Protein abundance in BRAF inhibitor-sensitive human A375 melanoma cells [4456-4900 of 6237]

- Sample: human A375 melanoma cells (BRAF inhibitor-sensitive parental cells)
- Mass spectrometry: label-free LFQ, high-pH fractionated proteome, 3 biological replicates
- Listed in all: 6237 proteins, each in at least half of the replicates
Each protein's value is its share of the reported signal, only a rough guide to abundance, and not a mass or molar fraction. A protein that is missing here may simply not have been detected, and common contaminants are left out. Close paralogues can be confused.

4456. CHCHD4: 4 ppm
4457. AMIGO2: 4 ppm
4458. TRADD: 3.9 ppm
4459. ANGEL2: 3.9 ppm
4460. UNC119B: 3.9 ppm
4461. SLC25A15: 3.9 ppm
4462. CREB1: 3.9 ppm
4463. UEVLD: 3.9 ppm
4464. TMTC3: 3.9 ppm
4465. PRMT7: 3.9 ppm
4466. EMC3: 3.9 ppm
4467. RNF123: 3.9 ppm
4468. MIDEAS: 3.9 ppm
4469. RBM15B: 3.9 ppm
4470. LYN: 3.9 ppm
4471. MTM1: 3.9 ppm
4472. HIVEP3: 3.9 ppm, detected in 2 of 3
4473. MAPRE2: 3.9 ppm, detected in 2 of 3
4474. TIMM10: 3.9 ppm, detected in 2 of 3
4475. ACOT8: 3.9 ppm
4476. KIDINS220: 3.9 ppm
4477. INPP5K: 3.9 ppm
4478. NDUFC2/NDUFC2-KCTD14: 3.9 ppm
4479. WLS: 3.9 ppm
4480. SSBP4: 3.9 ppm
4481. CLSPN: 3.9 ppm
4482. SLC44A1: 3.9 ppm
4483. AFTPH: 3.9 ppm
4484. FUCA2: 3.9 ppm
4485. PIP4K2B: 3.8 ppm
4486. MED28: 3.8 ppm
4487. AMOTL2: 3.8 ppm
4488. NSMCE1: 3.8 ppm
4489. HDGFL3: 3.8 ppm, detected in 2 of 3
4490. MECP2: 3.8 ppm
4491. THBS4: 3.8 ppm
4492. ANKRD50: 3.8 ppm
4493. TOM1L1: 3.8 ppm
4494. DAP: 3.8 ppm
4495. POLB: 3.8 ppm
4496. NEPRO: 3.8 ppm
4497. CD99: 3.8 ppm
4498. MAN1B1: 3.8 ppm
4499. TMEM126A: 3.8 ppm
4500. MAP4K3: 3.8 ppm
4501. MIB1: 3.8 ppm
4502. RBM45: 3.8 ppm
4503. TJAP1: 3.8 ppm, detected in 2 of 3
4504. ANKMY2: 3.8 ppm
4505. DDX28: 3.8 ppm
4506. ACTR3B: 3.8 ppm
4507. RAD51C: 3.8 ppm
4508. GSPT2: 3.7 ppm
4509. DAB2: 3.7 ppm
4510. NDUFB5: 3.7 ppm, detected in 2 of 3
4511. HDAC7: 3.7 ppm
4512. ARAF: 3.7 ppm
4513. GTPBP3: 3.7 ppm
4514. NCBP3: 3.7 ppm
4515. NRAP: 3.7 ppm
4516. VPS41: 3.7 ppm
4517. HMGN5: 3.7 ppm
4518. USP3: 3.7 ppm
4519. AFF4: 3.7 ppm
4520. TUT7: 3.7 ppm
4521. NSMCE4A: 3.7 ppm
4522. CDCA5: 3.7 ppm
4523. SORBS3: 3.7 ppm
4524. TONSL: 3.7 ppm
4525. COMP: 3.7 ppm
4526. IFT81: 3.7 ppm
4527. NDUFB1: 3.7 ppm
4528. TXNL4B: 3.7 ppm
4529. FAM32A: 3.7 ppm
4530. SMCR8: 3.7 ppm
4531. RNF31: 3.7 ppm
4532. IRF2: 3.7 ppm
4533. CEP43: 3.7 ppm
4534. CHAF1A: 3.7 ppm
4535. ZFYVE19: 3.7 ppm
4536. GDPGP1: 3.7 ppm
4537. HMG20B: 3.7 ppm
4538. PANK2: 3.7 ppm
4539. UBL5: 3.6 ppm
4540. LYRM2: 3.6 ppm
4541. TTC5: 3.6 ppm
4542. C7orf25: 3.6 ppm
4543. RERE: 3.6 ppm
4544. H1-0: 3.6 ppm
4545. POGK: 3.6 ppm
4546. HEATR3: 3.6 ppm
4547. TIPIN: 3.6 ppm
4548. SUN2: 3.6 ppm
4549. TDRD3: 3.6 ppm
4550. STIM2: 3.6 ppm
4551. NFAT5: 3.6 ppm
4552. DNAJC6: 3.6 ppm
4553. MGST3: 3.6 ppm
4554. SPDL1: 3.6 ppm
4555. RFXANK: 3.6 ppm
4556. ATPAF2: 3.6 ppm
4557. GCSH: 3.6 ppm
4558. ASDURF: 3.6 ppm
4559. CACNA2D1: 3.6 ppm
4560. CIC: 3.6 ppm
4561. FMNL3: 3.6 ppm
4562. TICAM1: 3.6 ppm, detected in 2 of 3
4563. ABCC1: 3.6 ppm
4564. GGA1: 3.6 ppm
4565. AGA: 3.6 ppm
4566. ACOT1/ACOT2: 3.6 ppm
4567. PARVB: 3.6 ppm
4568. SLC1A4: 3.6 ppm
4569. ABCC4: 3.6 ppm
4570. MAPKAP1: 3.6 ppm
4571. NLRP2: 3.6 ppm
4572. IFI44: 3.6 ppm
4573. EHMT2: 3.5 ppm
4574. DEPDC7: 3.5 ppm
4575. NME3: 3.5 ppm
4576. KAT8: 3.5 ppm
4577. ENG: 3.5 ppm
4578. ATP2C1: 3.5 ppm
4579. VPS37A: 3.5 ppm
4580. PHKA1: 3.5 ppm
4581. WRAP53: 3.5 ppm
4582. ELOVL1: 3.5 ppm
4583. PHLDA2: 3.5 ppm
4584. CCDC9B: 3.5 ppm
4585. RAB38: 3.5 ppm
4586. APP: 3.5 ppm
4587. PKP3: 3.5 ppm
4588. NFU1: 3.5 ppm
4589. ORC5: 3.5 ppm
4590. KYAT3: 3.5 ppm
4591. MAPDA: 3.5 ppm
4592. CFAP36: 3.5 ppm
4593. RAB4A: 3.5 ppm
4594. MVD: 3.5 ppm
4595. RTL1: 3.4 ppm
4596. UXS1: 3.4 ppm
4597. MAIP1: 3.4 ppm
4598. RASA2: 3.4 ppm
4599. CYTH2/CYTH1: 3.4 ppm
4600. SEMA3B: 3.4 ppm
4601. MAP3K4: 3.4 ppm
4602. RCOR3: 3.4 ppm
4603. F8A1: 3.4 ppm
4604. IGFBP2: 3.4 ppm
4605. GCA: 3.4 ppm
4606. TBC1D10B: 3.4 ppm
4607. TRAFD1: 3.4 ppm
4608. MEF2D: 3.4 ppm
4609. NFIX: 3.4 ppm
4610. STK38: 3.4 ppm
4611. C15orf40: 3.4 ppm
4612. NAA40: 3.4 ppm
4613. PDLIM3: 3.4 ppm
4614. WRAP73: 3.4 ppm
4615. MRPL55: 3.4 ppm, detected in 2 of 3
4616. GNAQ: 3.4 ppm
4617. NDUFB7: 3.4 ppm
4618. SLFN11: 3.4 ppm
4619. TRIM56: 3.4 ppm
4620. PALLD: 3.4 ppm
4621. USP16: 3.4 ppm
4622. DMAP1: 3.4 ppm
4623. NT5C3B: 3.3 ppm
4624. RTKN: 3.3 ppm
4625. PCCB: 3.3 ppm
4626. HECTD3: 3.3 ppm
4627. YES1: 3.3 ppm
4628. AKAP1: 3.3 ppm
4629. LAGE3: 3.3 ppm
4630. FIRRM: 3.3 ppm
4631. ZNF574: 3.3 ppm
4632. IFT70A/IFT70B: 3.3 ppm
4633. MT-CO1: 3.3 ppm
4634. RWDD4: 3.3 ppm
4635. PTPRJ: 3.3 ppm
4636. IFT56: 3.3 ppm
4637. NXT1: 3.3 ppm
4638. MYEF2: 3.3 ppm
4639. ALKBH5: 3.3 ppm
4640. PHKB: 3.3 ppm
4641. ARL14EP: 3.3 ppm
4642. ITPK1: 3.3 ppm
4643. PDCD2: 3.3 ppm
4644. CLN5: 3.3 ppm
4645. KIAA0319L: 3.3 ppm
4646. DECR2: 3.3 ppm
4647. PHF10: 3.3 ppm
4648. NAXD: 3.3 ppm
4649. LDB1: 3.3 ppm
4650. FNBP1: 3.3 ppm
4651. ENDOD1: 3.3 ppm
4652. TLE5: 3.3 ppm
4653. IFT74: 3.3 ppm
4654. ANKRD54: 3.2 ppm
4655. ZNF281: 3.2 ppm
4656. NDC1: 3.2 ppm
4657. WBP4: 3.2 ppm
4658. TAF7: 3.2 ppm
4659. TNFAIP2: 3.2 ppm
4660. CWC25: 3.2 ppm
4661. POP4: 3.2 ppm
4662. RANBP10: 3.2 ppm
4663. PTGR2: 3.2 ppm
4664. KAT2A: 3.2 ppm
4665. MICAL1: 3.2 ppm
4666. PDK1: 3.2 ppm
4667. SCO2: 3.2 ppm
4668. DYM: 3.2 ppm
4669. RC3H1: 3.2 ppm
4670. SPINDOC: 3.2 ppm
4671. CCNA2: 3.2 ppm
4672. WDR91: 3.2 ppm
4673. STX7: 3.2 ppm
4674. RWDD1: 3.2 ppm, detected in 2 of 3
4675. MED10: 3.2 ppm
4676. HERC1: 3.2 ppm
4677. TRIM21: 3.2 ppm
4678. METTL16: 3.2 ppm
4679. MAML1: 3.2 ppm
4680. NSUN4: 3.2 ppm
4681. POM121C: 3.2 ppm
4682. MMUT: 3.2 ppm
4683. ZNF532: 3.2 ppm
4684. TMEM192: 3.2 ppm, detected in 2 of 3
4685. STX6: 3.2 ppm
4686. MIA3: 3.2 ppm
4687. POC5: 3.2 ppm
4688. IRAK4: 3.2 ppm
4689. PEX11B: 3.2 ppm
4690. TAOK3: 3.2 ppm
4691. MKKS: 3.2 ppm
4692. INHBA: 3.2 ppm
4693. PDF: 3.1 ppm
4694. SYNJ1: 3.1 ppm
4695. RDH14: 3.1 ppm
4696. SNX24: 3.1 ppm
4697. FOXJ3: 3.1 ppm
4698. MACROH2A2: 3.1 ppm
4699. FNTB: 3.1 ppm
4700. GGNBP2: 3.1 ppm
4701. MARS2: 3.1 ppm
4702. SYNGR2: 3.1 ppm
4703. TVP23B/TVP23C: 3.1 ppm
4704. PEX5: 3.1 ppm
4705. NSMAF: 3.1 ppm
4706. EIF1AD: 3.1 ppm
4707. DNAJC5: 3.1 ppm, detected in 2 of 3
4708. ABHD17B: 3.1 ppm
4709. PLGRKT: 3.1 ppm
4710. LENG8: 3.1 ppm
4711. ESPL1: 3.1 ppm
4712. MED18: 3.1 ppm
4713. BLOC1S4: 3.1 ppm
4714. IMPA2: 3.1 ppm
4715. SETD2: 3.1 ppm
4716. NR2C2: 3.1 ppm
4717. GID4: 3.1 ppm
4718. TPD52L1: 3.1 ppm
4719. FBXO7: 3.1 ppm
4720. OS9: 3.1 ppm
4721. SUDS3: 3.1 ppm
4722. KIN: 3.1 ppm
4723. PARD6B: 3.1 ppm
4724. CAP2: 3.1 ppm
4725. PDIA5: 3.1 ppm
4726. BUD13: 3.1 ppm
4727. ENSP00000353741_p.K109N: 3.1 ppm, detected in 2 of 3
4728. TAF5L: 3.1 ppm
4729. MAP2K6: 3.1 ppm
4730. TMEM209: 3.1 ppm
4731. BLOC1S3: 3.1 ppm
4732. GPAA1: 3.1 ppm
4733. MRPS15: 3.1 ppm
4734. KATNA1: 3.1 ppm
4735. IFRD2: 3.1 ppm
4736. RPP38: 3.1 ppm
4737. NANP: 3 ppm
4738. ARHGAP29: 3 ppm
4739. FCHO2: 3 ppm
4740. UBXN4: 3 ppm
4741. RNASEL: 3 ppm
4742. GON4L: 3 ppm
4743. SEMA3A: 3 ppm
4744. TMED5: 3 ppm
4745. THEM6: 3 ppm
4746. SNX21: 3 ppm
4747. FRA10AC1: 3 ppm
4748. CDC25B: 3 ppm
4749. MIS12: 3 ppm
4750. WDFY1: 3 ppm
4751. FAIM: 3 ppm
4752. ARMCX3: 3 ppm
4753. HSP90AA4P: 3 ppm
4754. TDP1: 3 ppm
4755. MED11: 3 ppm
4756. GALNT1: 3 ppm
4757. NOP9: 3 ppm
4758. COQ9: 3 ppm
4759. RBMX2: 3 ppm
4760. CMTM6: 3 ppm, detected in 2 of 3
4761. TCIRG1: 3 ppm
4762. NFYA: 3 ppm, detected in 2 of 3
4763. HLA-DQB1: 3 ppm, detected in 2 of 3
4764. PLXNA1: 3 ppm
4765. RINT1: 3 ppm
4766. BAP1: 3 ppm
4767. SCAMP4: 3 ppm
4768. ORC6: 3 ppm
4769. DERL1: 2.9 ppm
4770. FADS1: 2.9 ppm
4771. EAF1: 2.9 ppm
4772. KCNN4: 2.9 ppm
4773. SLC4A2: 2.9 ppm
4774. TIMM17B: 2.9 ppm
4775. CLN6: 2.9 ppm
4776. STARD7: 2.9 ppm
4777. TRIT1: 2.9 ppm
4778. C1orf198: 2.9 ppm
4779. NAA38: 2.9 ppm
4780. C1orf52: 2.9 ppm
4781. MGAT2: 2.9 ppm
4782. DTWD1: 2.9 ppm
4783. HMOX1: 2.9 ppm, detected in 2 of 3
4784. PROCR: 2.9 ppm
4785. IREB2: 2.9 ppm
4786. FOXRED1: 2.9 ppm
4787. SEC11C: 2.9 ppm
4788. CCDC59: 2.9 ppm
4789. CCNB2: 2.9 ppm
4790. NUMB: 2.9 ppm
4791. TRPT1: 2.9 ppm
4792. NUMBL: 2.9 ppm
4793. CDK5RAP1: 2.9 ppm
4794. RASA3: 2.9 ppm
4795. PTPRK: 2.9 ppm
4796. HS2ST1: 2.9 ppm
4797. SEZ6L2: 2.9 ppm
4798. AKR1D1: 2.9 ppm
4799. TRMT61B: 2.9 ppm
4800. AEN: 2.9 ppm
4801. LYSMD2: 2.9 ppm
4802. SLMAP: 2.9 ppm
4803. LGALSL: 2.9 ppm
4804. MLF2: 2.9 ppm, detected in 2 of 3
4805. MAGED1: 2.9 ppm
4806. GPS2: 2.9 ppm, detected in 2 of 3
4807. FDX1: 2.9 ppm
4808. SNX7: 2.8 ppm
4809. PI4KA: 2.8 ppm
4810. PTBP2: 2.8 ppm
4811. HSPA2: 2.8 ppm
4812. TMED1: 2.8 ppm
4813. BCKDHA: 2.8 ppm
4814. NCAPH2: 2.8 ppm
4815. ANAPC16: 2.8 ppm
4816. RIC8B: 2.8 ppm
4817. LPCAT1: 2.8 ppm
4818. MEN1: 2.8 ppm
4819. VGLL4: 2.8 ppm
4820. PHF23: 2.8 ppm
4821. POLR3K: 2.8 ppm
4822. DNAJB2: 2.8 ppm
4823. SLC38A2: 2.8 ppm, detected in 2 of 3
4824. ECT2: 2.8 ppm
4825. ORC3: 2.8 ppm
4826. SKA3: 2.8 ppm
4827. RAB22A: 2.8 ppm
4828. CA9: 2.8 ppm
4829. FANCB: 2.8 ppm
4830. URI1: 2.8 ppm
4831. CD58: 2.8 ppm, detected in 2 of 3
4832. CHLSN: 2.8 ppm
4833. MAU2: 2.8 ppm
4834. RIOX1: 2.8 ppm
4835. ZC3H13: 2.8 ppm
4836. USP32: 2.8 ppm
4837. TTC39C: 2.8 ppm
4838. MICU2: 2.8 ppm
4839. MAGT1: 2.8 ppm
4840. KCNAB2: 2.8 ppm
4841. HIRIP3: 2.8 ppm, detected in 2 of 3
4842. LRIF1: 2.7 ppm
4843. ARLN: 2.7 ppm
4844. PCYOX1L: 2.7 ppm
4845. YPEL5: 2.7 ppm
4846. LIMD1: 2.7 ppm
4847. ENTR1: 2.7 ppm
4848. WDR89: 2.7 ppm
4849. MAFG/MAFK: 2.7 ppm
4850. PEX6: 2.7 ppm
4851. ABCB7: 2.7 ppm
4852. CORO2B: 2.7 ppm
4853. SLC30A6: 2.7 ppm
4854. STRA6: 2.7 ppm
4855. MAP3K2: 2.7 ppm
4856. DHDDS: 2.7 ppm
4857. TEX264: 2.7 ppm
4858. COMMD7: 2.7 ppm
4859. MED30: 2.7 ppm
4860. SLITRK6: 2.7 ppm
4861. PFDN4: 2.7 ppm
4862. DNM3: 2.7 ppm
4863. MTG2: 2.7 ppm
4864. SLC43A3: 2.7 ppm
4865. TADA1: 2.7 ppm
4866. CRADD: 2.7 ppm
4867. SLC39A6: 2.7 ppm
4868. ATG13: 2.7 ppm
4869. AIF1L: 2.7 ppm
4870. AKTIP: 2.7 ppm, detected in 2 of 3
4871. FAM169A: 2.6 ppm
4872. DHRS11: 2.6 ppm
4873. MGMT: 2.6 ppm
4874. QRSL1: 2.6 ppm
4875. C19orf53: 2.6 ppm
4876. MON1B: 2.6 ppm
4877. TTC13: 2.6 ppm
4878. LIN54: 2.6 ppm
4879. GSTZ1: 2.6 ppm
4880. ZNF318: 2.6 ppm
4881. GPC1: 2.6 ppm
4882. DYNC2I2: 2.6 ppm
4883. CTHRC1: 2.6 ppm, detected in 2 of 3
4884. SFRP1: 2.6 ppm, detected in 2 of 3
4885. KDM6A: 2.6 ppm
4886. SENP1: 2.6 ppm
4887. NUFIP1: 2.6 ppm
4888. AMDHD2: 2.6 ppm
4889. KLF16: 2.6 ppm
4890. SRSF4: 2.6 ppm, detected in 2 of 3
4891. MAGEA12: 2.6 ppm
4892. C1GALT1: 2.6 ppm
4893. CIAO2A: 2.6 ppm
4894. SRBD1: 2.6 ppm
4895. SEMA4C: 2.6 ppm
4896. GALNS: 2.6 ppm
4897. KLF5: 2.6 ppm
4898. THNSL1: 2.6 ppm
4899. CRYZL1: 2.6 ppm
4900. C19orf25: 2.6 ppm, detected in 2 of 3